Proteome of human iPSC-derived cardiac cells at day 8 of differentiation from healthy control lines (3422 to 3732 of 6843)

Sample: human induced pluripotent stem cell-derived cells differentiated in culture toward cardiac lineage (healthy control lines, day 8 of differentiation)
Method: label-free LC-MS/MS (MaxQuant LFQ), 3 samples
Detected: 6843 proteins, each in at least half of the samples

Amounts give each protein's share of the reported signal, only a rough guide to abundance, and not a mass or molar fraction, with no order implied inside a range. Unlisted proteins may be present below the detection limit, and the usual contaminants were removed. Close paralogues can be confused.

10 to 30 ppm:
ABI2
ABT1
ACTR10
ADRM1
AKAP13
ALG11
AMOTL2
AMT
ANKMY2
APTX
ARHGEF10
ARHGEF18
ARIH1
ARPIN
ARVCF
ATAD2B
ATG16L1
ATG3
ATG4B
ATP6AP1
ATP6V1F
B2M
BCAT2
BIRC6
C1GALT1
C1orf226
C6orf47
C8orf82
CAAP1
CALB2
CASP8AP2
CAVIN1
CCDC127
CCDC22
CD2AP
CDC34
CENPC
CHAF1A
CHEK1
CHFR
CLASP2
CLIP1
CLN6
CLPB
CNOT2
COG5
COIL
COL5A2
COMT
COQ5
CPPED1
CSPG4
CUL7
CUX1
DAXX
DCTD
DCTN4
DCUN1D1
DDI2
DENND10/DENND10P1
DENR
DHRS1
DLG3
DMAC2L
DPF2
DTD1
DUSP12
DYNLRB1
EIF4G3
ELOA
ELOVL5
EMC4
ENSA
EOGT
EP400
EPCAM
EPHB2
ERLEC1
ESF1
ETFDH
EXTL2
EXTL3
FAM114A2
FAM177A1
FAM98A
FBXO22
FDX1
FGF2
FHOD1
FIBP
FMNL3
FN3K
FN3KRP
FNBP1
FNDC3B
FRAS1
FUT8
FZD3
GABPA
GABPB1
GATAD2B
GATB
GCC2
GGA2
GGT2P/GGT1/GGT3P
GID8
GINS3
GLE1
GMPPB
GNE
GOLGA4
GOLGA5
GPC2
GPHN
GRK2
GSS
GTF2B
HACD1
HACD2
HDHD2
HDHD3
HEATR3
HLA-C
HMBS
HMCES
HMGN5
HSPA2
HYPK
INF2
INTS10
INTS11
INTS14
INTS9
ISCA2
ITGB5
JAGN1
KDELR2/KDELR1
KDSR
KIF22
KLHL4
KMT2A
L3MBTL2
LACTB
LAMA2
LGALSL
LMF2
LRP8
LRRC41
LYN
LYRM7
MAN1A2
MAP4K5
MAZ
MED8
METTL1
METTL13
MFF
MIA2
MLF2
MOB1A
MON2
MRPL41
MRPS30
MSMO1
MSRB2
MT-ATP8
MTM1
MTR
NCALD
NCBP2
NCOR1
NDRG3
NDUFAF1
NDUFAF2
NDUFS5
NFYC
NKX2-5
NLE1
NOL7
NOVA2
NPC1
NRF1
NSA2
NT5DC1
NUDT15
NUDT2
NUDT9
OGFR
OS9
PAM
PCF11
PCYOX1L
PCYT2
PDP1
PFKFB4
PGP
PHKB
PIP5K1A
PITHD1
PLBD2
POLD3
POLR3A
POLR3B
POLRMT
PPFIA1
PPHLN1
PPIL2
PPM1A
PPM1F
PPOX
PPP1R12C
PPP1R13L
PPP2R5A
PRIM1
PRPF18
PRRC1
PTK2
PUM2
RAB3D
RAB9A
RALGAPB
RAP2C
RBM19
RBM7
RBMS1
RBMXL1
RBX1
RDH13
RELCH
REXO2
REXO4
RFT1
RIDA
RIPK1
RPAP3
RRAS
RSRC2
RUFY1
SAAL1
SCFD2
SCYL2
SDR39U1
SETDB1
SIGMAR1
SINHCAF
SIRT3
SLAIN1
SLC27A4
SLC39A14
SLMAP
SMG1
SNTA1
SNX4
SOX2
SPART
SPRYD4
SRPK2
SSU72
STK24
STX4
STX8
TAB1
TAF6
TARBP1
TARBP2
TBC1D9B
TCF25
TERF2
TERF2IP
TGFBI
THOC7
TIMELESS
TIMM10
TIMM23/TIMM23B
TM7SF2
TM9SF1
TMEM201
TMEM263
TMEM30A
TMEM65
TOR1A
TOR1B
TOX4
TPMT
TPRKB
TRAF2
TRAPPC4
TTC4
TUBA4A
UBE2J1
UBE2Z
UBFD1
UCK2
UHRF2
UNC119B
USP15
VLDLR
VMA21
VPS13A
VPS28
VWA5A
WDR74
WNK3
YES1
YTHDC2
YTHDF1
ZCCHC8
ZMIZ1
ZNF22
ZNF521
ZNF93